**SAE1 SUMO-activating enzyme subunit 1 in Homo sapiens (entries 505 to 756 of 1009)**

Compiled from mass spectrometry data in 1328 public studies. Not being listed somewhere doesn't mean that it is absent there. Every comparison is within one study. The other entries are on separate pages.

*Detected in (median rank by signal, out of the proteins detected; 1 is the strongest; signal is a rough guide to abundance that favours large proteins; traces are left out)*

T24 cells	rank 1200 of 4400 (4 studies, 590 to 1900)
451Lu cells	rank 1100 of 4000 (1 study)
glioblastoma stem cells	rank 1100 of 3400 (1 study)
CD8+ CAR-T cells	rank 1500 of 6400 (1 study)
MKN cells	rank 860 of 2200 (1 study)
Capan-2 cells	rank 900 of 2400 (3 studies, 900 to 1100)
MFM223 and MDA-MB-231 cells	rank 1500 of 6900 (1 study)
BEAS-2B cells	rank 1300 of 5100 (2 studies, 1200 to 1500)
MDA-MB-231 cells	rank 1200 of 4300 (36 studies, middle half 780 to 1300)
bone marrow mesenchymal stromal cells	rank 1300 of 4800 (2 studies, 1200 to 1300)
SW1463 cells	rank 1700 of 8600 (1 study)
liver metastasis	rank 1600 of 7000 (1 study)
MDA-MB-435 cells	rank 830 of 2000 (1 study)
SiHa cells (Homo sapiens with Human papillomavirus type 16)	rank 1200 of 3900 (1 study)
meibomian gland carcinoma cells	rank 1100 of 3800 (1 study)
HFE cells	rank 760 of 1700 (1 study)
PSN1 cells	rank 1800 of 8900 (1 study)
A1847 cells	rank 1200 of 4400 (1 study)
DLD-1 cells	rank 1200 of 4200 (8 studies, middle half 1100 to 1400)
HCA2 fibroblasts	rank 840 of 2000 (1 study)
prostate cancer organoids	rank 1600 of 7100 (1 study)
BJ fibroblasts	rank 940 of 2500 (1 study)
RCC4 cells	rank 1500 of 6300 (1 study)
gingival fibroblasts (Homo sapiens with Human alphaherpesvirus 1)	rank 1400 of 5200 (1 study)
kidney tubulointerstitium	rank 1600 of 6800 (1 study)
myotubes	rank 1100 of 3500 (2 studies, 890 to 1400)
HaCaT cells	rank 1300 of 4900 (6 studies, 600 to 3000)
PL45 cells	rank 960 of 2500 (1 study)
MCF10A cells	rank 1300 of 4500 (10 studies, middle half 1200 to 1300)
paraganglioma	rank 1100 of 3500 (1 study)
iPSC-derived astrocytes	rank 1600 of 6800 (4 studies, 1000 to 4500)
iPSC-derived cardioids	rank 1300 of 4600 (1 study)
HFF-1 cells (Homo sapiens with Monkeypox virus)	rank 1100 of 3000 (1 study)
SUIT-2 cells	rank 940 of 2300 (2 studies, 900 to 970)
olfactory neuroepithelial cells	rank 1100 of 2900 (1 study)
colon cancer cells	rank 1500 of 6100 (1 study)
ERα-CALUX cells	rank 1300 of 4700 (1 study)
BxPC-3 cells	rank 1100 of 3300 (3 studies, 1000 to 1300)
hepatic progenitor cells	rank 1100 of 3400 (1 study)
astrocytes	rank 1200 of 4000 (3 studies, 1200 to 2300)
HBEC3-KT cells	rank 1300 of 4600 (1 study)
placental villi (Homo sapiens with Zika virus)	rank 1100 of 3200 (1 study)
pancreatic β-like cell spheroids	rank 960 of 2400 (1 study)
pancreatic stroma	rank 1400 of 5300 (1 study)
SK-OV-3 cells	rank 1300 of 4400 (4 studies, 830 to 1600)
glomerulus	rank 850 of 1800 (2 studies, 840 to 870)
lung tumor	rank 1400 of 4700 (5 studies, 1000 to 1500)
SCaBER cells	rank 1500 of 5400 (1 study)
HSMM-C3 cells	rank 1300 of 4100 (1 study)
ES-2 cells	rank 1400 of 4800 (1 study)
NCI-H23 cells	rank 1500 of 5400 (2 studies, 1100 to 1900)
SCC13 cells	rank 1300 of 4400 (1 study)
neuroepithelial stem cells	rank 1100 of 3200 (1 study)
intermediate monocytes	rank 1300 of 4100 (1 study)
Tig120 fibroblasts	rank 1200 of 3500 (1 study)
dermal fibroblasts	rank 1500 of 5300 (10 studies, middle half 1200 to 2100)
skin	rank 1200 of 3600 (8 studies, middle half 1000 to 1400)
exocrine pancreas parenchyma	rank 1600 of 5900 (1 study)
umbilical vein endothelial cells	rank 1300 of 4100 (6 studies, 800 to 1700)
LNCaP cells	rank 1600 of 6100 (6 studies, 990 to 2600)
SK-N-BE(2) cells (Homo sapiens with Human alphaherpesvirus 3)	rank 1500 of 5600 (1 study)
NIH:OVCAR-3 cells	rank 1400 of 4900 (1 study)
monocytes (Homo sapiens with Zika virus)	rank 1100 of 2800 (1 study)
jejunal enteroids	rank 1700 of 6700 (1 study)
hCMEC/D3 cells	rank 1500 of 5500 (2 studies, 1400 to 1700)
SF188 cells	rank 1100 of 2800 (1 study)
epidermis	rank 1100 of 2600 (1 study)
foreskin fibroblasts	rank 1100 of 3000 (3 studies, 980 to 1500)
cultured adipocytes	rank 1600 of 6000 (1 study)
skull	rank 1500 of 5100 (1 study)
Burkitt lymphoma tumor	rank 1500 of 4900 (1 study)
OE33 cells	rank 1400 of 4600 (2 studies, 1300 to 1500)
CaOV3 cells	rank 1500 of 5000 (1 study)
lung	rank 1400 of 4700 (7 studies, 910 to 1700)
HFF-1 cells	rank 1400 of 4700 (4 studies, 1100 to 1900)
glomeruli	rank 1300 of 3800 (2 studies, 1100 to 1500)
thyroid gland	rank 1400 of 4100 (2 studies, 950 to 1800)
prostate	rank 1400 of 4700 (2 studies, 1200 to 1700)
UMRC-2 cells	rank 1000 of 2400 (1 study)
neutrophils	rank 1100 of 2900 (5 studies, 650 to 1800)
pelvis	rank 1600 of 5400 (1 study)
placental villi	rank 1200 of 3200 (1 study)
iPSC-derived microglia	rank 1700 of 6700 (2 studies, 920 to 2600)
cholangiocytes	rank 1800 of 7500 (1 study)
coronary artery smooth muscle cells	rank 1300 of 3600 (2 studies)
nasal epithelium ALI culture	rank 1400 of 4300 (1 study)
SQ20B cells	rank 1200 of 3200 (1 study)
hepatocyte-like cells	rank 1200 of 3300 (1 study)
aortic smooth muscle cells	rank 1600 of 5300 (1 study)
differentiated neurons	rank 1200 of 3200 (1 study)
H226 cells	rank 1200 of 3100 (1 study)
internal thoracic artery endothelial cells	rank 1200 of 3000 (1 study)
nasal epithelium ALI culture (Homo sapiens with Severe acute respiratory syndrome coronavirus 2)	rank 1400 of 4300 (1 study)
lung microvascular endothelial cells	rank 1500 of 4600 (1 study)
monocytes	rank 1200 of 2900 (4 studies, 1000 to 1400)
colon	rank 1500 of 4400 (6 studies, 1100 to 2500)
tumor-associated macrophages	rank 1500 of 4700 (2 studies, 1400 to 1600)
HPAF-II cells	rank 1100 of 2700 (3 studies, 1100 to 1300)
skin fibroblasts	rank 1400 of 4100 (9 studies, middle half 1300 to 1500)
colorectal tumor	rank 1600 of 5100 (4 studies, 1000 to 3300)
pancreatic tumor	rank 1600 of 5100 (4 studies, 930 to 1800)
ABC-1 cells	rank 1300 of 3300 (1 study)
CFPAC-1 cells	rank 1000 of 2200 (2 studies, 920 to 1200)
dentate gyrus	rank 1600 of 4900 (1 study)
thoracic aorta	rank 1900 of 6800 (1 study)
BT40 cells	rank 1500 of 4600 (1 study)
IGROV1 cells	rank 1600 of 5200 (1 study)
KGN cells	rank 1400 of 4100 (3 studies, 1200 to 1700)
3D bone model	rank 1300 of 3300 (1 study)
brain microvascular endothelial cells	rank 1600 of 4900 (5 studies, 1300 to 1800)
cerebellum	rank 1400 of 3700 (3 studies, 1000 to 1500)
breast cell lines	rank 1100 of 2300 (1 study)
HCC1937 cells	rank 1500 of 4100 (1 study)
glioblastoma primary cells	rank 1300 of 3200 (1 study)
breast tumor	rank 1500 of 4100 (7 studies, 860 to 3000)
myoblasts	rank 1200 of 2700 (2 studies, 790 to 1700)
pancreatic ductal adenocarcinoma cells	rank 900 of 1400 (1 study)
SW1710 cells	rank 1200 of 2500 (1 study)
HCT-15 cells	rank 1800 of 5900 (2 studies, 1100 to 2500)
iPSC-derived cardiomyocytes	rank 1600 of 4600 (8 studies, middle half 930 to 1800)
lymph node	rank 1100 of 2000 (1 study)
LNCaP AI cells	rank 2000 of 6700 (1 study)
cytotrophoblast progenitor cells	rank 1300 of 2900 (1 study)
visceral adipose tissue	rank 1200 of 2300 (1 study)
SiHa cells	rank 920 of 1400 (1 study)
liver sinusoidal endothelial cells	rank 2000 of 6800 (1 study)
prefrontal cortex	rank 2300 of 8500 (1 study)
anterior lens capsule	rank 1800 of 5500 (1 study)
induced hepatocytes	rank 1900 of 5900 (1 study)
keratinocytes	rank 1600 of 4100 (6 studies, 940 to 2600)
SGBS preadipocytes	rank 1300 of 2600 (1 study)
H441 cells	rank 2200 of 7600 (3 studies, 750 to 2700)
placenta	rank 1100 of 2100 (2 studies, 690 to 1600)
monocyte-derived macrophages	rank 1800 of 5000 (8 studies, middle half 1500 to 2000)
HK-2 cells	rank 1700 of 4600 (2 studies, 780 to 2600)
OCI cells	rank 1300 of 2900 (1 study)
cardiac organoids	rank 1800 of 5200 (2 studies)
Hs 766T cells	rank 1200 of 2400 (2 studies, 1200 to 1300)
triple-negative breast cancer cells	rank 1200 of 2300 (1 study)
circulating osteoprogenitor cells	rank 1300 of 2900 (1 study)
bronchial epithelial cells	rank 1500 of 3700 (3 studies, 1000 to 2000)
amnion	rank 1200 of 2100 (1 study)
786-O cells	rank 1100 of 1900 (2 studies, 1000 to 1200)
transplanted colon organoids	rank 1700 of 4700 (1 study)
pancreas	rank 1700 of 4400 (4 studies, 1600 to 1900)
Huh7 cells (Homo sapiens with Dengue virus)	rank 1100 of 1800 (1 study)
HMC3 cells	rank 2300 of 8100 (2 studies, 1500 to 3100)
dental pulp stem cells	rank 1700 of 4400 (1 study)
monocyte-derived mature dendritic cells (Homo sapiens with Human alphaherpesvirus 2)	rank 1600 of 3900 (1 study)
RH36 cells	rank 1700 of 4300 (1 study)
thyroid	rank 1100 of 1900 (2 studies, 1100 to 1200)
mature monocyte-derived dendritic cells (Homo sapiens with human herpesvirus 1)	rank 1600 of 3800 (1 study)
KYSE-270 cells	rank 2400 of 8300 (1 study)
granulosa cells	rank 1700 of 4000 (4 studies, 1200 to 2300)
oral squamous cell carcinoma	rank 1800 of 4600 (1 study)
limbal epithelial stem cells	rank 1700 of 4100 (1 study)
skin organoid epidermis	rank 2200 of 7100 (1 study)
mature monocyte-derived dendritic cells (Homo sapiens with human herpesvirus 2)	rank 1600 of 3800 (1 study)
OVCAR-3 cells	rank 2500 of 8700 (2 studies, 1500 to 3400)
mitral valve	rank 1400 of 3000 (1 study)
monocyte-derived mature dendritic cells (Homo sapiens with Human alphaherpesvirus 1)	rank 1700 of 3900 (1 study)
mature monocyte-derived dendritic cells	rank 1600 of 3800 (1 study)
low-density neutrophils	rank 1500 of 3200 (1 study)
spleen	rank 1500 of 3200 (1 study)
iPSC-derived macrophages	rank 1900 of 5300 (3 studies, 1300 to 2100)
microglia	rank 2300 of 7200 (1 study)
cardiac fibroblasts	rank 1500 of 3200 (2 studies, 1400 to 1700)
monocyte-derived mature dendritic cells	rank 1700 of 3900 (1 study)
adrenal gland	rank 2200 of 6900 (2 studies, 1300 to 3100)
Huh7 cells (Homo sapiens with Zika virus)	rank 1100 of 1800 (1 study)
RT-112 cells	rank 1400 of 2600 (2 studies, 1200 to 1500)
ascending colon	rank 1300 of 2300 (1 study)
small airway	rank 1400 of 2600 (1 study)
colon organoids	rank 1600 of 3300 (3 studies, 1200 to 1600)
pancreatic islets	rank 1900 of 4700 (3 studies, 1600 to 1900)
lung adenocarcinoma cells	rank 2300 of 7100 (2 studies, 2000 to 2600)
bronchial epithelial cells (Homo sapiens with Severe acute respiratory syndrome-related coronavirus)	rank 2000 of 5400 (1 study)
NUGC cells	rank 1300 of 2200 (1 study)
BPH1 cells	rank 1100 of 1600 (1 study)
honeycomb cyst airway	rank 1600 of 3500 (1 study)
epithelial cells	rank 1500 of 2900 (1 study)
adipocytes	rank 1700 of 3700 (2 studies, 1400 to 2000)
exocrine pancreas	rank 2100 of 5800 (2 studies, 2100 to 2200)
jejunal mucosa	rank 2200 of 6400 (1 study)
VM-Cub-1 cells	rank 1400 of 2400 (1 study)
SCC-25 cells	rank 1600 of 3300 (1 study)
myoblasts (Homo sapiens with Zika virus)	rank 1600 of 3300 (1 study)
monocyte-derived dendritic cells	rank 1300 of 2100 (1 study)
PC-3 and PC-3M cells	rank 1500 of 2600 (1 study)
femoral artery	rank 1700 of 3600 (1 study)
QH cells	rank 1700 of 3500 (1 study)
subcutaneous adipose tissue	rank 1800 of 3900 (3 studies, 1000 to 2300)
epidermis of skin equivalent	rank 1800 of 3700 (1 study)
jejunal enterocytes	rank 2300 of 6200 (1 study)
CuFi-5 cells	rank 1800 of 3700 (1 study)
LS174T cells	rank 2000 of 4700 (2 studies, 1300 to 2700)
urinary bladder	rank 1600 of 3100 (2 studies, 930 to 2300)
bronchial epithelial cells (Homo sapiens with Severe acute respiratory syndrome coronavirus 2)	rank 2200 of 5400 (1 study)
kidney cortex	rank 2300 of 6200 (1 study)
hippocampus	rank 1900 of 4100 (1 study)
infrarenal aorta	rank 1400 of 2300 (1 study)
cerebral cortex	rank 2200 of 5500 (4 studies, 2000 to 3700)
fibroblastic foci	rank 1500 of 2700 (1 study)
H1975 cells	rank 1600 of 3000 (1 study)
left atrium	rank 2200 of 5300 (1 study)
high-grade glioma	rank 1800 of 3500 (2 studies, 570 to 3000)
glioblastoma tumor	rank 1700 of 3100 (1 study)
skeletal muscle myotubes	rank 1800 of 3400 (2 studies, 1400 to 2100)
pancreatic ductal adenocarcinoma xenograft (Homo sapiens with Mus musculus)	rank 1600 of 2800 (1 study)
temporal cortex	rank 2200 of 5300 (1 study)
colon mucosa	rank 1800 of 3700 (4 studies, 1500 to 2000)
intestinal organoid monolayers (Homo sapiens with microbial community)	rank 2400 of 6300 (1 study)
sonicate fluid	rank 1600 of 2700 (1 study)
epithelium overlying fibroblastic foci	rank 1500 of 2500 (1 study)
kidney	rank 1900 of 3700 (2 studies, 1800 to 1900)
dermis	rank 1500 of 2500 (2 studies, 1500 to 1600)
esophagus	rank 2400 of 5800 (3 studies, 1600 to 3300)
hepatic stellate cells	rank 2500 of 6400 (1 study)
colorectal adenoma	rank 2200 of 5200 (2 studies, 2100 to 2300)
blood neutrophils	rank 2000 of 4000 (6 studies, 1100 to 2700)
aortic valve	rank 1900 of 3800 (1 study)
intrahepatic cholangiocarcinoma cell lines	rank 1600 of 2700 (1 study)
colon submucosa/wall	rank 1700 of 3000 (1 study)
heart left ventricle	rank 2600 of 6800 (2 studies, 1700 to 3500)
TIG-3 cells	rank 2600 of 6700 (1 study)
right atrium	rank 2300 of 5200 (2 studies, 2100 to 2500)
MCF7-TR cells	rank 1800 of 3100 (1 study)
KM12 cells	rank 2400 of 5500 (2 studies, 610 to 4200)
olfactory bulb	rank 1800 of 3000 (2 studies, 1400 to 2200)
low-grade serous ovarian cancer cells	rank 1900 of 3400 (1 study)
olfactory mucosa	rank 1900 of 3300 (1 study)
rectal cancer	rank 2100 of 4000 (1 study)
adrenal medulla	rank 1600 of 2400 (1 study)
HepaRG cells	rank 1600 of 2400 (1 study)
HFF cells infected with parasites (Toxoplasma gondii with Homo sapiens)	rank 2100 of 4000 (1 study)
craniopharyngioma	rank 2500 of 5300 (1 study)
ileum	rank 2000 of 3500 (1 study)
left ventricle	rank 2600 of 5600 (4 studies, 2100 to 3100)
middle temporal gyrus	rank 2000 of 3200 (1 study)
carotid atherosclerotic plaque	rank 2300 of 4400 (1 study)
temporal artery	rank 2300 of 4200 (1 study)
myocardium	rank 2700 of 6000 (1 study)
primary hepatocytes	rank 2600 of 5400 (2 studies, 2100 to 3100)
sensorimotor cortex	rank 2000 of 3200 (1 study)
macrophages	rank 2200 of 3600 (2 studies, 2100 to 2200)
brown adipocytes	rank 2000 of 3100 (1 study)
stratum corneum	rank 2100 of 3500 (1 study)
white matter	rank 3000 of 6900 (1 study)
pheochromocytoma cells	rank 2200 of 3600 (1 study)
melanoma tumor	rank 1900 of 2700 (1 study)
liver	rank 2600 of 4900 (14 studies, middle half 2200 to 2900)
colon goblet cells	rank 3000 of 6800 (1 study)